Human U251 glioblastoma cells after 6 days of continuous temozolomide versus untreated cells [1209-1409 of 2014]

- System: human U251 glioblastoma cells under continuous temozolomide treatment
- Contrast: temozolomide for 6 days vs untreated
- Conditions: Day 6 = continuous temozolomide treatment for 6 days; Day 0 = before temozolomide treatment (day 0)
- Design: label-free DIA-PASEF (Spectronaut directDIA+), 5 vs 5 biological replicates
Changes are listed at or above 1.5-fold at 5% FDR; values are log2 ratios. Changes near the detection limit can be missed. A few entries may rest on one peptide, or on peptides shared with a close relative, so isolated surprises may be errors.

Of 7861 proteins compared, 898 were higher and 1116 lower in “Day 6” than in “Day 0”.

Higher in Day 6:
- ASMTL (Probable bifunctional dTTP/UTP pyrophosphatase/methyltransferase protein) [O95671]: +0.7
- CCDC83 (Coiled-coil domain-containing protein 83) [Q8IWF9]: +0.7
- TSSC4 (U5 small nuclear ribonucleoprotein TSSC4) [Q9Y5U2]: +0.7
- SETD7 (Histone-lysine N-methyltransferase SETD7) [Q8WTS6]: +0.7
- MAMDC2 (MAM domain-containing protein 2) [Q7Z304]: +0.7
- EWSR1 (RNA-binding protein EWS) [Q01844]: +0.7
- ACYP2 (Acylphosphatase-2) [P14621]: +0.7
- RHBDD3 (Rhomboid domain-containing protein 3) [Q9Y3P4]: +0.7
- GAS2L3 (GAS2-like protein 3) [Q86XJ1]: +0.7
- CLK4 (Dual specificity protein kinase CLK4) [Q9HAZ1]: +0.7
- MCEE (Methylmalonyl-CoA epimerase, mitochondrial) [Q96PE7]: +0.7
- SLC33A1 (Acetyl-coenzyme A transporter 1) [O00400]: +0.7
- FBXL18 (F-box/LRR-repeat protein 18) [Q96ME1]: +0.7
- MYEF2 (Myelin expression factor 2) [Q9P2K5]: +0.7
- NAGPA (N-acetylglucosamine-1-phosphodiester alpha-N-acetylglucosaminidase) [Q9UK23]: +0.7
- FRMD8 (FERM domain-containing protein 8) [Q9BZ67]: +0.7
- PSEN2 (Presenilin-2) [P49810]: +0.7
- SLC12A4 (Solute carrier family 12 member 4) [Q9UP95]: +0.7
- YIPF6 (Protein YIPF6) [Q96EC8]: +0.7
- DIAPH3 (Protein diaphanous homolog 3) [Q9NSV4]: +0.7
- HEG1 (Protein HEG homolog 1) [Q9ULI3]: +0.7
- MFSD8 (Major facilitator superfamily domain-containing protein 8) [Q8NHS3]: +0.7
- MCM10 (Protein MCM10 homolog) [Q7L590]: +0.7
- EBP (3-beta-hydroxysteroid-Delta(8),Delta(7)-isomerase) [Q15125]: +0.7
- REEP1 (Receptor expression-enhancing protein 1) [Q9H902]: +0.7
- PRR14 (Proline-rich protein 14) [Q9BWN1]: +0.7
- EHD3 (EH domain-containing protein 3) [Q9NZN3]: +0.7
- CDCA8 (Borealin) [Q53HL2]: +0.7
- MRPL55 (Large ribosomal subunit protein mL55) [Q7Z7F7]: +0.7
- KLHL42 (Kelch-like protein 42) [Q9P2K6]: +0.7
- DNAJC5 (DnaJ homolog subfamily C member 5) [Q9H3Z4]: +0.7
- ARPIN (Arpin) [Q7Z6K5]: +0.7
- PSME2 (Proteasome activator complex subunit 2) [Q9UL46]: +0.7
- METAP1D (Methionine aminopeptidase 1D, mitochondrial) [Q6UB28]: +0.7
- PDP1 ([Pyruvate dehydrogenase [acetyl-transferring]]-phosphatase 1, mitochondrial) [Q9P0J1]: +0.7
- NMNAT3 (Nicotinamide/nicotinic acid mononucleotide adenylyltransferase 3) [Q96T66]: +0.7
- TMEM120B (Transmembrane protein 120B) [A0PK00]: +0.7
- DCLK1 (Serine/threonine-protein kinase DCLK1) [O15075]: +0.7
- GTF3C6 (General transcription factor 3C polypeptide 6) [Q969F1]: +0.7
- MDFIC (MyoD family inhibitor domain-containing protein) [Q9P1T7]: +0.7
- TIMM44 (Mitochondrial import inner membrane translocase subunit TIM44) [O43615]: +0.7
- UQCRC2 (Cytochrome b-c1 complex subunit 2, mitochondrial) [P22695]: +0.7
- UCHL1 (Ubiquitin carboxyl-terminal hydrolase isozyme L1) [P09936]: +0.7
- FGFR1OP2 (FGFR1 oncogene partner 2) [Q9NVK5]: +0.7
- AP5B1 (AP-5 complex subunit beta-1) [Q2VPB7]: +0.7
- TPT1 (Translationally-controlled tumor protein) [P13693]: +0.7
- CYB561A3 (Lysosomal membrane ascorbate-dependent ferrireductase CYB561A3) [Q8NBI2]: +0.7
- OGDH (2-oxoglutarate dehydrogenase complex component E1) [Q02218]: +0.7
- BLOC1S3 (Biogenesis of lysosome-related organelles complex 1 subunit 3) [Q6QNY0]: +0.7
- UFSP2 (Ufm1-specific protease 2) [Q9NUQ7]: +0.7
- SVIL (Supervillin) [O95425]: +0.7
- ATAD3A (ATPase family AAA domain-containing protein 3A) [Q9NVI7]: +0.7
- PRKAR1B (cAMP-dependent protein kinase type I-beta regulatory subunit) [P31321]: +0.7
- IBA57 (Iron-sulfur cluster assembly factor IBA57, mitochondrial) [Q5T440]: +0.7
- HPCAL1 (Hippocalcin-like protein 1) [P37235]: +0.7
- CPQ (Carboxypeptidase Q) [Q9Y646]: +0.7
- SERPINB8 (Serpin B8) [P50452]: +0.7
- PTRH1 (Peptidyl-tRNA hydrolase) [Q86Y79]: +0.7
- PRPF39 (Pre-mRNA-processing factor 39) [Q86UA1]: +0.7
- MRPS18B (Small ribosomal subunit protein mS40) [Q9Y676]: +0.7
- MTERF1 (Transcription termination factor 1, mitochondrial) [Q99551]: +0.7
- YAF2 (YY1-associated factor 2) [Q8IY57]: +0.7
- AP3S2 (AP-3 complex subunit sigma-2) [P59780]: +0.7
- MRPL49 (Large ribosomal subunit protein mL49) [Q13405]: +0.7
- FIBCD1 (Fibrinogen C domain-containing protein 1) [Q8N539]: +0.7
- SLC12A7 (Solute carrier family 12 member 7) [Q9Y666]: +0.7
- PDSS2 (All trans-polyprenyl-diphosphate synthase PDSS2) [Q86YH6]: +0.7
- IQANK1 (IQ motif and ankyrin repeat domain-containing protein 1) [A8MXQ7]: +0.7
- SGSH (N-sulphoglucosamine sulphohydrolase) [P51688]: +0.7
- MND1 (Meiotic nuclear division protein 1 homolog) [Q9BWT6]: +0.7
- BCLAF3 (BCLAF1 and THRAP3 family member 3) [A2AJT9]: +0.7
- TNFAIP2 (Tumor necrosis factor alpha-induced protein 2) [Q03169]: +0.7
- MAVS (Mitochondrial antiviral-signaling protein) [Q7Z434]: +0.7
- MVP (Major vault protein) [Q14764]: +0.7
- DOCK6 (Dedicator of cytokinesis protein 6) [Q96HP0]: +0.7
- RUSC1 (AP-4 complex accessory subunit RUSC1) [Q9BVN2]: +0.7
- ZNHIT1 (Zinc finger HIT domain-containing protein 1) [O43257]: +0.7
- ACO2 (Aconitate hydratase, mitochondrial) [Q99798]: +0.7
- ARHGAP19 (Rho GTPase-activating protein 19) [Q14CB8]: +0.7
- CDK1 (Cyclin-dependent kinase 1) [P06493]: +0.7
- PRPSAP1 (Phosphoribosyl pyrophosphate synthase-associated protein 1) [Q14558]: +0.7
- CFAP141 (Cilia- and flagella-associated protein 141) [Q5VU69]: +0.7
- CSNK2A2 (Casein kinase II subunit alpha') [P19784]: +0.7
- CBX5 (Chromobox protein homolog 5) [P45973]: +0.7
- GANAB (Neutral alpha-glucosidase AB) [Q14697]: +0.7
- CYB561D2 (Transmembrane reductase CYB561D2) [O14569]: +0.7
- SH3BP5L (SH3 domain-binding protein 5-like) [Q7L8J4]: +0.7
- TST (Thiosulfate sulfurtransferase) [Q16762]: +0.7
- RDH13 (Retinol dehydrogenase 13) [Q8NBN7]: +0.7
- GSTM2 (Glutathione S-transferase Mu 2) [P28161]: +0.7
- NAXD (ATP-dependent (S)-NAD(P)H-hydrate dehydratase) [Q8IW45]: +0.7
- NDUFS7 (NADH dehydrogenase [ubiquinone] iron-sulfur protein 7, mitochondrial) [O75251]: +0.7
- SESN1 (Sestrin-1) [Q9Y6P5]: +0.7
- CENPB (Major centromere autoantigen B) [P07199]: +0.7
- ARFIP1 (Arfaptin-1) [P53367]: +0.7
- SYNJ2 (Synaptojanin-2) [O15056]: +0.7
- STK16 (Serine/threonine-protein kinase 16) [O75716]: +0.7
- SYDE1 (Rho GTPase-activating protein SYDE1) [Q6ZW31]: +0.7
- STARD3NL (STARD3 N-terminal-like protein) [O95772]: +0.7
- NKTR (NK-tumor recognition protein) [P30414]: +0.7
- ZBTB7A (Zinc finger and BTB domain-containing protein 7A) [O95365]: +0.7

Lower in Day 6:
- CDC45 (Cell division control protein 45 homolog) [O75419]: -0.9
- SPAST (Spastin) [Q9UBP0]: -0.9
- MAP3K2 (Mitogen-activated protein kinase kinase kinase 2) [Q9Y2U5]: -0.9
- ANAPC10 (Anaphase-promoting complex subunit 10) [Q9UM13]: -0.9
- MAP3K4 (Mitogen-activated protein kinase kinase kinase 4) [Q9Y6R4]: -0.9
- PDCL (Phosducin-like protein) [Q13371]: -0.9
- SYNGR2 (Synaptogyrin-2) [O43760]: -0.9
- MOB3A (MOB kinase activator 3A) [Q96BX8]: -0.9
- PCMTD1 (Protein-L-isoaspartate O-methyltransferase domain-containing protein 1) [Q96MG8]: -0.9
- PLS3 (Plastin-3) [P13797]: -0.9
- MTHFR (Methylenetetrahydrofolate reductase (NADPH)) [P42898]: -0.9
- POLR3K (DNA-directed RNA polymerase III subunit RPC10) [Q9Y2Y1]: -0.9
- ZDHHC3 (Palmitoyltransferase ZDHHC3) [Q9NYG2]: -0.9
- NACC1 (Nucleus accumbens-associated protein 1) [Q96RE7]: -0.9
- TRIM65 (E3 ubiquitin-protein ligase TRIM65) [Q6PJ69]: -0.9
- ERI3 (ERI1 exoribonuclease 3) [O43414]: -0.9
- ZNF609 (Zinc finger protein 609) [O15014]: -0.9
- TCP1 (T-complex protein 1 subunit alpha) [P17987]: -0.9
- LSS (Lanosterol synthase) [P48449]: -0.9
- RABIF (Guanine nucleotide exchange factor MSS4) [P47224]: -0.9
- PLCH1 (1-phosphatidylinositol 4,5-bisphosphate phosphodiesterase eta-1) [Q4KWH8]: -0.9
- CLK2 (Dual specificity protein kinase CLK2) [P49760]: -0.9
- RAP1A (Ras-related protein Rap-1A) [P62834]: -0.9
- ZBTB11 (Zinc finger and BTB domain-containing protein 11) [O95625]: -0.9
- MBTD1 (MBT domain-containing protein 1) [Q05BQ5]: -0.9
- VMP1 (Vacuole membrane protein 1) [Q96GC9]: -0.9
- SLC27A1 (Long-chain fatty acid transport protein 1) [Q6PCB7]: -0.9
- TMEM175 (Endosomal/lysosomal proton channel TMEM175) [Q9BSA9]: -0.9
- EGFR (Epidermal growth factor receptor) [P00533]: -0.9
- ACAT2 (Acetyl-CoA acetyltransferase, cytosolic) [Q9BWD1]: -0.9
- XRCC1 (DNA repair protein XRCC1) [P18887]: -0.8
- STON1 (Stonin-1) [Q9Y6Q2]: -0.8
- PLEKHF2 (Pleckstrin homology domain-containing family F member 2) [Q9H8W4]: -0.8
- NFU1 (NFU1 iron-sulfur cluster scaffold homolog, mitochondrial) [Q9UMS0]: -0.8
- PSMB3 (Proteasome subunit beta type-3) [P49720]: -0.8
- ANXA13 (Annexin A13) [P27216]: -0.8
- KCTD9 (BTB/POZ domain-containing protein KCTD9) [Q7L273]: -0.8
- IDI1 (Isopentenyl-diphosphate Delta-isomerase 1) [Q13907]: -0.8
- CHM (Rab proteins geranylgeranyltransferase component A 1) [P24386]: -0.8
- GLI3 (Transcriptional activator GLI3) [P10071]: -0.8
- SMURF1 (E3 ubiquitin-protein ligase SMURF1) [Q9HCE7]: -0.8
- ZMYM3 (Zinc finger MYM-type protein 3) [Q14202]: -0.8
- LLPH (Protein LLP homolog) [Q9BRT6]: -0.8
- CEP44 (Centrosomal protein of 44 kDa) [Q9C0F1]: -0.8
- RAC1 (Ras-related C3 botulinum toxin substrate 1) [P63000]: -0.8
- ELP2 (Elongator complex protein 2) [Q6IA86]: -0.8
- AKR1B10 (Aldo-keto reductase family 1 member B10) [O60218]: -0.8
- SLC31A1 (High affinity copper uptake protein 1) [O15431]: -0.8
- SNTB1 (Beta-1-syntrophin) [Q13884]: -0.8
- AMFR (E3 ubiquitin-protein ligase AMFR) [Q9UKV5]: -0.8
- IL18 (Interleukin-18) [Q14116]: -0.8
- KIAA0930 (Uncharacterized protein KIAA0930) [Q6ICG6]: -0.8
- PLXNB3 (Plexin-B3) [Q9ULL4]: -0.8
- ELOVL1 (Very long chain fatty acid elongase 1) [Q9BW60]: -0.8
- SLC47A1 (Multidrug and toxin extrusion protein 1) [Q96FL8]: -0.8
- SPTLC2 (Serine palmitoyltransferase 2) [O15270]: -0.8
- ATG2A (Autophagy-related protein 2 homolog A) [Q2TAZ0]: -0.8
- FRMD6 (FERM domain-containing protein 6) [Q96NE9]: -0.8
- ALG8 (Dolichyl pyrophosphate Glc1Man9GlcNAc2 alpha-1,3-glucosyltransferase) [Q9BVK2]: -0.8
- RAP1B (Ras-related protein Rap-1b) [P61224]: -0.8
- NDUFAF5 (Arginine-hydroxylase NDUFAF5, mitochondrial) [Q5TEU4]: -0.8
- PEX12 (Peroxisome assembly protein 12) [O00623]: -0.8
- ZFYVE9 (Zinc finger FYVE domain-containing protein 9) [O95405]: -0.8
- GNPNAT1 (Glucosamine 6-phosphate N-acetyltransferase) [Q96EK6]: -0.8
- FADS1 (Acyl-CoA (8-3)-desaturase) [O60427]: -0.8
- CDCA7L (Cell division cycle-associated 7-like protein) [Q96GN5]: -0.8
- EXOSC4 (Exosome complex component RRP41) [Q9NPD3]: -0.8
- KCTD2 (BTB/POZ domain-containing protein KCTD2) [Q14681]: -0.8
- TMT1A (Thiol S-methyltransferase TMT1A) [Q9H8H3]: -0.8
- TIGAR (Fructose-2,6-bisphosphatase TIGAR) [Q9NQ88]: -0.8
- CSRP2 (Cysteine and glycine-rich protein 2) [Q16527]: -0.8
- ZC3H7B (Zinc finger CCCH domain-containing protein 7B) [Q9UGR2]: -0.8
- GEMIN8 (Gem-associated protein 8) [Q9NWZ8]: -0.8
- PDLIM2 (PDZ and LIM domain protein 2) [Q96JY6]: -0.8
- ORMDL3 (ORM1-like protein 3) [Q8N138]: -0.8
- TSPAN6 (Tetraspanin-6) [O43657]: -0.8
- SAP30BP (SAP30-binding protein) [Q9UHR5]: -0.8
- ACTR5 (Actin-related protein 5) [Q9H9F9]: -0.8
- UAP1L1 (UDP-N-acetylhexosamine pyrophosphorylase-like protein 1) [Q3KQV9]: -0.8
- SEC13 (Protein SEC13 homolog) [P55735]: -0.8
- SERF2 (Small EDRK-rich factor 2) [P84101]: -0.8
- PCGF6 (Polycomb group RING finger protein 6) [Q9BYE7]: -0.8
- ERF (ETS domain-containing transcription factor ERF) [P50548]: -0.8
- FBXL4 (F-box/LRR-repeat protein 4) [Q9UKA2]: -0.8
- NOL11 (Nucleolar protein 11) [Q9H8H0]: -0.8
- STAP2 (Signal-transducing adaptor protein 2) [Q9UGK3]: -0.8
- GMEB2 (Glucocorticoid modulatory element-binding protein 2) [Q9UKD1]: -0.8
- LGMN (Legumain) [Q99538]: -0.8
- MAD2L1 (Mitotic spindle assembly checkpoint protein MAD2A) [Q13257]: -0.8
- KIF3C (Kinesin-like protein KIF3C) [O14782]: -0.8
- IGF2R (Cation-independent mannose-6-phosphate receptor) [P11717]: -0.8
- CDK5RAP3 (CDK5 regulatory subunit-associated protein 3) [Q96JB5]: -0.8
- ZFAND1 (AN1-type zinc finger protein 1) [Q8TCF1]: -0.8
- TBL1X (F-box-like/WD repeat-containing protein TBL1X) [O60907]: -0.8
- DDB1 (DNA damage-binding protein 1) [Q16531]: -0.8
- UCKL1 (Uridine-cytidine kinase-like 1) [Q9NWZ5]: -0.8
- H2AC21 (Histone H2A type 2-B) [Q8IUE6]: -0.8
- ANAPC16 (Anaphase-promoting complex subunit 16) [Q96DE5]: -0.8
- ZFP64 (Zinc finger protein 64) [Q9NTW7]: -0.8
- PCDHGC3 (Protocadherin gamma-C3) [Q9UN70]: -0.8